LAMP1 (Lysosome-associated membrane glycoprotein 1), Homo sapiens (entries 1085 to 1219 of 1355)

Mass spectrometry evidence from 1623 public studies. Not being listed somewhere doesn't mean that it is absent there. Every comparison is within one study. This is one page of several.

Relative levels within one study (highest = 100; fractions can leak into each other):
• BT-549 cells 100, MCF10A cells 40, MDA-MB-231 cells 24
• fractions of HEK293T cells: microsomes 100, REEP5-positive ER membrane vesicles 95, whole 50
• fractions of HEK293T cells: microsomes 100, SEC61b-positive ER membrane vesicles 52, whole 49
• fractions of aorta: whole extract 100, heparin cation exchange peak 67, anion exchange late peak 28

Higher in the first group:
• human 1BR3-hTERT immortalized fibroblasts; 6 Gy irradiation (48 h) vs untreated, in PBRM1 knockout cells: 1.6× (n=2)
• human 22Rv1 prostate cancer cells; PeS-9 (4 µM, 48 h) vs DMSO vehicle: 1.6× (n=3)
• human A375 melanoma cells; gemcitabine (20 nM, 24 h) vs untreated: 2× (n=3)
• human A375 melanoma cells; gemcitabine plus JNK-IN-8 vs gemcitabine alone: 1.5× (n=3)
• human A375 melanoma cells; vemurafenib (24 h) vs untreated: 2.5× (n=3)
• human A375 melanoma cells; CR-1-31-B (10 nM, 36 h) vs DMSO: 1.9× (n=4)
• human A549 lung carcinoma cells (lysate); actinomycin D + nutlin-3a vs untreated: 2.1× (n=3)
• human A549 lung adenocarcinoma cells pre-treated with interferon alpha; RTCB knockout vs non-targeting control, both pre-treated with interferon alpha: 2.1× (n=4)
• human A549 lung adenocarcinoma cells; bleomycin (60 ug/mL, 72 h) vs DMSO control: 1.5× (n=5)
• human A673 Ewing sarcoma cells with doxycycline-inducible EWSR1-FLI1 shRNA; doxycycline-induced EWSR1-FLI1 knockdown vs untreated: 1.6× (n=3)
• albumin-depleted amniotic fluid from pregnant women; about 31-33 weeks vs about 20 weeks of gestation: 1.5× (n=7)
• extracellular vesicles isolated from human amniotic fluid; term vs second trimester gestation: 2.4× (n=6)
• human ASC/TERT1 adipose-derived mesenchymal stem cells carrying an empty vector; osteogenic induction for 14 days vs growth medium (day 0), mock control cells: 1.7× (n=3)
• chromatin fraction of human BLaER1 cells; 24 h after induction vs uninduced, both DMSO vehicle: 1.7× (n=3)
• sorted CD14++CD16- classical blood monocytes of adults; ARDS vs healthy control: 2.3× (n=4)
• serum from human adults depleted of abundant proteins; 4 months after COVID-19 vs acute phase: 1.6× (n=16)
• human BT-549 breast cancer cells vs human MCF-10A breast epithelial cells; BT-549 triple-negative breast cancer cells vs non-tumorigenic MCF-10A cells: 2.5× (n=9)
• human CD4+ T cells infected in vitro with wild-type HIV-1; tazemetostat vs DMSO, wild-type HIV-1 infection: 1.8× (n=6)
• chronically stimulated human primary CD8+ T cells expanded in culture; TWS119 (7 µmol/L) vs DMSO: 1.5× (n=3)
• human CHLA-10 Ewing sarcoma cells with doxycycline-inducible EWSR1-FLI1 shRNA; doxycycline-induced EWSR1-FLI1 knockdown vs untreated: 1.5× (n=3)
• colorectal adenocarcinoma tissue of colorectal cancer patients vs colonic mucosa of colorectal cancer patients; colorectal adenocarcinoma vs matched benign colonic mucosa: 1.7× (n=15)
• primary human coronary artery endothelial cells cultured for 7 days; 1% O2 vs 20% O2 for 7 days: 3.3× (n=5)
• cortical neurons differentiated from human induced pluripotent stem cells vs neural progenitor cells differentiated from human induced pluripotent stem cells; neurons vs neural progenitor cells: 2.2× (n=6)
• 10-week cortical organoids differentiated from human induced pluripotent stem cells vs human induced pluripotent stem cells (UCLiOO017-A-1 line); cortical organoids (IDMA medium) vs undifferentiated iPSCs: 3.1× (n=3)
• cultured human cells (FamC set); Torin plus ATR inhibitor vs Torin alone: 1.5× (n=4)
• cultured human cells (FamB set); Torin plus ATR inhibitor vs Torin alone: 1.4× (n=4)
• cultured human cells; STM METTL3 inhibitor vs DMSO: 1.5× (n=4)
• extracellular matrix purified from cultured human dermal fibroblasts with inducible shRNA, treated with sorbitol; doxycycline-induced anti-PRSS35 shRNA vs anti-PRSS35 shRNA without doxycycline (DMSO): 1.6× (n=3)
• normal human dermal fibroblasts cultured in vitro; conversion into adipocyte-like cells vs non-converted fibroblasts: 1.8× (n=6)
• human neocortex-derived neuroepithelial stem cell cultures; 60 days of differentiation vs undifferentiated stem cells: 3.1× (n=3)
• human neocortex-derived neuroepithelial stem cell cultures; 90 days of differentiation vs undifferentiated stem cells: 3.7× (n=3)
• human neocortex-derived neuroepithelial stem cell cultures; 120 days of differentiation vs undifferentiated stem cells: 2.8× (n=2)
• conditioned medium of human DiFi colorectal cancer cells; 3D bioreactor vs 2D plate culture, supermeres: 3.2× (n=3)
• human EW-22 Ewing sarcoma cells with doxycycline-inducible EWSR1-FLI1 shRNA; doxycycline-induced EWSR1-FLI1 knockdown vs untreated: 1.5× (n=3)
• human EW-7 Ewing sarcoma cells with doxycycline-inducible EWSR1-FLI1 shRNA; doxycycline-induced EWSR1-FLI1 knockdown vs untreated: 1.6× (n=3)
• frontal cortex tissue homogenates from human donors; cerebral amyloid angiopathy vs non-demented controls (Braak 0-3): 1.6× (n=5)
• patient-derived GNS166 glioma stem cells; 5 µM DDI199 (48 h) vs untreated: 2× (n=3)
• patient-derived GNS166 glioma stem cells cultured as adherent neural stem cell cultures; 5 µM FRB56 vs untreated: 1.5× (n=4)
• human Hap1 cells; chloroquine vs untreated: 1.6× (n=2)
• human Hap1 cells; chloroquine vs untreated, both DDI2 knockout: 1.6× (n=2)
• human HCC827 lung adenocarcinoma cells; gefitinib-resistant HCC827/GR vs parental HCC827: 3.1× (n=3)
• human HEK293 wild-type cells; hypoxia (1% O2, 1 week) vs normoxia (21% O2): 1.9× (n=3)
• extracellular vesicles from human HEK-293T cells; TSPAN3 overexpression vs CD63 overexpression: 1.9× (n=3)
• CD34-positive hematopoietic stem cells from mobilized peripheral blood of healthy donors, expanded in vitro; 14 days on 3D PDMS scaffolds vs day 0: 2.2× (n=4)
• human hematopoietic stem cells cultured ex vivo; day 11 vs day 7 of culture: 1.5× (n=4)
• human induced pluripotent stem cells undergoing hepatogenic differentiation; day 12 of hepatogenic differentiation vs day 0 undifferentiated: 4.2× (n=4)
• human induced pluripotent stem cells undergoing hepatogenic differentiation; day 12 of HC3X differentiation vs day 0 undifferentiated: 3.9× (n=4)
• human induced pluripotent stem cells undergoing hepatogenic differentiation; day 20 of HC3X differentiation vs day 0 undifferentiated: 2.4× (n=4)
• human HFFF-TERT fibroblasts, cell-surface glycoprotein enrichment; vaccinia virus infection (18 h) vs mock: 3.1× (n=2)
• human HL-60 acute myeloid leukemia cells; venetoclax-azacitidine resistant subline vs parental: 1.6× (n=4)
• human HMC3 microglial cells; Torin2 (24 h) vs DMSO: 2.1× (n=3)
• human HT29 colorectal cancer cells; PHD2 and GSTP1 double knockout vs control: 2.2× (n=3)
• human hTERT RPE-1 retinal pigment epithelial cells; ionizing radiation-induced senescence vs proliferating cells: 1.9× (n=4)
• human Huh7 hepatoma cells; MERS-CoV infection (24 h) vs mock: 1.3× (n=3)
• human imBMEP-A immortalized bone marrow erythroid progenitor cells; day 7 vs day 0 of differentiation: 2.7× (n=8)
• NP-40-insoluble fraction of human IMR90 lung fibroblasts; replicative senescent vs proliferative, both ATP-supplemented: 1.7× (n=4)
• induced hepatocytes differentiated from human iPSCs in culture vs human induced pluripotent stem cells; induced hepatocytes vs iPSCs, both control: 1.9× (n=5)
• H9 human embryonic stem cells differentiating into induced neurons by NGN2 induction; day 1 vs day 0 of neuronal differentiation: 1.6× (n=2)
• H9 human embryonic stem cells differentiating into induced neurons by NGN2 induction; day 2 vs day 0 of neuronal differentiation: 1.7× (n=2)
• H9 human embryonic stem cells differentiating into induced neurons by NGN2 induction; day 4 vs day 0 of neuronal differentiation: 1.7× (n=2)
• H9 human embryonic stem cells differentiating into induced neurons by NGN2 induction; day 6 vs day 0 of neuronal differentiation: 1.8× (n=2); this study has 2 more such comparisons
• human iPSC-derived NGN2-induced glial-free excitatory neurons (igNeurons) differentiated from iPSCs; 9 days of differentiation vs undifferentiated iPSCs: 1.8× (n=3)
• human iPSC-derived cells carrying doxycycline-inducible NGN2, cultured feeder-free; day 7 of neuronal induction vs undifferentiated iPSCs: 1.6× (n=3)
• human iPSC-derived cells carrying doxycycline-inducible NGN2, cultured feeder-free; day 14 of neuronal induction vs undifferentiated iPSCs: 1.6× (n=3)
• human induced pluripotent stem cells differentiated into keratinocytes in culture; day 17 of differentiation vs day 0: 2.6× (n=5)
• human Ff-I01 iPSCs differentiated into hepatocyte-like cells in 2D culture; day 7 of differentiation vs day 0 iPSCs: 1.6× (n=3)
• human Ff-I01 iPSCs differentiated into hepatocyte-like cells in 2D culture; day 9 of differentiation vs day 0 iPSCs: 2.5× (n=3)
• human Ff-I01 iPSCs differentiated into hepatocyte-like cells in 2D culture; day 11 of differentiation vs day 0 iPSCs: 3.2× (n=3)
• human Ff-I01 iPSCs differentiated into hepatocyte-like cells in 2D culture; day 13 of differentiation vs day 0 iPSCs: 4.4× (n=3); this study has 2 more such comparisons
• lysosomes isolated by Lyso-IP from human K562 CRISPRi cells (total lysosomal extract); MYLIP knockdown vs non-targeting control: 1.5× (n=3)
• adjacent non-tumour kidney tissue from patients with chromophobe renal cell carcinoma; chromophobe renal cell carcinoma tumour vs adjacent healthy kidney tissue: 2.4× (n=10)
• iPSC-derived kidney organoids at day 25 of differentiation; hypoxia (1% O2, 48 h) then 5-day normoxic recovery vs normoxia at day 25: 1.6× (n=4)
• immortalized human KM155C25 skeletal muscle satellite cells; differentiation day 1 (24 h) vs proliferating myoblasts (day -1): 1.3× (n=3)
• immortalized human KM155C25 skeletal muscle satellite cells; differentiation day 2 (48 h) vs proliferating myoblasts (day -1): 1.3× (n=3)
• RIPA-soluble protein fraction of human liver tissue; severe alcohol-related hepatitis vs healthy liver: 1.8× (n=11)
• RIPA-insoluble protein fraction of human liver tissue; severe alcohol-related hepatitis vs alcohol-related cirrhosis: 2× (n=11)
• human LM3 hepatocellular carcinoma cells; MALAT1 knockdown vs negative control: 2.3× (n=3)
• human LUHMES cells differentiated towards neurons in culture; day 15 of differentiation vs day 0, wild type: 1.7× (n=3)
• monocyte-derived myeloid cells from healthy human blood donors vs monocytes from healthy human blood donors; M1 macrophages vs monocytes: 2.9× (n=3)
• monocyte-derived myeloid cells from healthy human blood donors vs monocytes from healthy human blood donors; M2 macrophages vs monocytes: 2.4× (n=3)
• human MCF10A cells; TGF-β1 (10 days) vs untreated: 1.6× (n=2)
• human MCF-7 breast cancer cells FACS-sorted from 3D spheroids; co-culture with neural progenitor cells vs spheroids alone: 1.5× (n=4)
• human MDA-MB-231 breast cancer cells; palbociclib (7 days) vs DMSO, in serum-containing medium: 1.8× (n=2)
• human MDA-MB-231 breast cancer cells; palbociclib (7 days) vs DMSO, serum-free medium for the last 24 h: 1.9× (n=3)
• serum-free culture medium of human MDA-MB-231 breast cancer cells; palbociclib (7 days) vs DMSO: 1.8× (n=3)
• WHO grade I meningioma tumour tissue from patients; formalin-fixed paraffin-embedded vs fresh frozen preservation: 2.3× (n=8)
• human MHH-ES-1 Ewing sarcoma cells with doxycycline-inducible EWSR1-FLI1 shRNA; doxycycline-induced EWSR1-FLI1 knockdown vs untreated: 1.8× (n=3)
• mitochondria isolated from human MOLM-13 Cas9-expressing leukemia cells; COX4I1 sgRNA vs control sgRNA: 1.4× (n=3)
• mitochondria isolated from COX4I1-knockout human MOLM-13 leukemia cells; wild-type COX4I1 cDNA vs empty vector: 1.3× (n=3)
• human NB1 neuroblastoma cells; ALKAL2 with lorlatinib vs ALKAL2 alone, 24 h: 1.4× (n=2)
• neural progenitor cells differentiated from human induced pluripotent stem cells vs human induced pluripotent stem cells; neural progenitor cells vs pluripotent stem cells: 1.7× (n=6)
• hSYN1::dTomato-positive cells FACS-sorted from telencephalic organoids grown from human H9 dual reporter stem cells; day 120 vs day 40 in hSYN1::dTomato+ neurons: 1.3× (n=3)
• human OMM2.5 uveal melanoma cells expressing Cas9 with a doxycycline-inducible CDS2 sgRNA; doxycycline-induced CDS2 knockout vs DMSO vehicle: 1.7× (n=3)
• human PANC-1 pancreatic cancer cells; RMC-7977 (168 h) vs DMSO: 3.3× (n=3)
• formalin-fixed paraffin-embedded pancreas tissue from people; pancreatic ductal adenocarcinoma vs normal: 1.6× (n=9)
• human pancreatic ductal adenocarcinoma cells; sotorasib (5 days) vs DMSO: 1.8× (n=3)
• human pancreatic ductal adenocarcinoma cells; JWJ-01-306 (5 days) vs DMSO: 1.5× (n=3)
• pancreatic cells differentiated in vitro from human embryonic stem cell line HUES8; day 59 duct-like organoids vs day 13 pancreatic progenitors: 1.3× (n=3)
• human PaTu-8902 pancreatic cancer cells; 500 nM brequinar (7 days) vs DMSO: 1.5× (n=3)
• human PaTu-8902 pancreatic cancer cells; 5 uM brequinar (7 days) vs DMSO: 1.3× (n=3)
• human PaTu-8988T pancreatic cancer cells; 5 uM brequinar (24 h) vs DMSO: 1.5× (n=3)
• human RD-ES Ewing sarcoma cells with doxycycline-inducible EWSR1-FLI1 shRNA; doxycycline-induced EWSR1-FLI1 knockdown vs untreated: 1.5× (n=3)
• human ReNcell neural stem cells differentiated into neurons; day 3 vs day 0 of neuronal induction, 2D culture: 1.7× (n=2)
• human ReNcell neural stem cells differentiated into neurons; day 8 vs day 0 of neuronal induction, 2D culture: 1.5× (n=2)
• human ReNcell neural stem cells differentiated into neurons; day 18 vs day 0 of neuronal induction, 2D culture: 2.4× (n=2)
• human ReNcell neural stem cells differentiated into neurons; day 3 vs day 0 of neuronal induction, 3D culture: 1.3× (n=2)
• human ReNcell neural stem cells differentiated into neurons; day 18 vs day 0 of neuronal induction, 3D culture: 1.7× (n=2)
• human RPE1 cells arrested in G1 with palbociclib; palbociclib 6 days vs 2 days: 1.5× (n=3)
• in vitro differentiated human SGBS adipocytes; 10 µM TBBPA vs DMSO (8 days): 2× (n=4)
• in vitro differentiated human SGBS adipocytes; 10 µM TCBPA vs DMSO (8 days): 1.5× (n=4)
• human SH-SY5Y neuroblastoma cells; differentiated vs undifferentiated, wild type: 1.9× (n=3)
• human SH-SY5Y neuroblastoma cells; FT671 vs DMSO, undifferentiated: 1.5× (n=3)
• human SH-SY5Y neuroblastoma cells; differentiation for 10 days vs undifferentiated, wild type: 2.5× (n=3)
• full-thickness skin biopsies from leg wounds of healthy older adults; 2 days after wounding vs 1 day after wounding: 1.5× (n=14)
• skin tape strips from adults with moderate-to-severe atopic dermatitis, abrocitinib arm; abrocitinib 4 weeks vs before treatment, lesional skin: 2.7× (n=11)
• patient-derived SU-DIPGXIII diffuse midline glioma cells; FB23-2 (8 µM, 24 h) vs DMSO: quantified only in FB23-2 (n=3)
• formalin-fixed paraffin-embedded testis biopsies from men with azoospermia; hypospermatogenesis vs obstructive azoospermia with normal spermatogenesis: 1.7× (n=9)
• formalin-fixed paraffin-embedded testis biopsies from men with azoospermia; Sertoli cell only syndrome vs obstructive azoospermia with normal spermatogenesis: 2.6× (n=9)
• PMA-differentiated human THP-1 macrophages; MVA infection (12 h) vs mock-infected (12 h): 1.4× (n=2)
• PMA-differentiated human THP-1 macrophages; MVA infection with cytosine arabinoside (12 h) vs mock-infected (12 h): 1.3× (n=2)
• PMA-differentiated human THP-1 macrophages vs human THP-1 cells; PMA-differentiated M0 macrophages vs undifferentiated THP-1 monocytes: 2.5× (n=3)
• XRNAX interphase extracts from KSHV-infected human TREx-BCBL1-RTA cells; lytic reactivation vs latent, both UV-crosslinked: 2.4× (n=2)
• human U937 promonocytic cells; DON vs untreated: 1.6× (n=3)
• human U937 promonocytic cells; DON plus prostratin vs untreated: 1.6× (n=3)
• tissue-engineered human veins; reconditioning with whole blood vs decellularized: 2.8× (n=15)
• visceral abdominal adipose tissue of adults; severe obesity vs non-obese controls: 1.8× (n=16)
• human WaGa Merkel cell carcinoma cells; TA shRNA knockdown vs no knockdown, both with doxycycline for 9 days: 1.7× (n=3)
• secreted proteins in culture medium of human WI-26 fibroblasts; GRASP55 knockout vs wild type: 1.7× (n=4)

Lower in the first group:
• human 22Rv1 prostate cancer cells vs human RWPE-1 benign prostate epithelial cells; 22Rv1 prostate cancer cells vs benign RWPE-1 cells, both in MEM: 1.9× (n=3)
• primary B cells isolated from human peripheral blood and cultured; EBV infection (2 days) vs uninfected: 1.4× (n=3)
• primary B cells isolated from human peripheral blood and cultured; EBV infection (4 days) vs uninfected: 2× (n=3)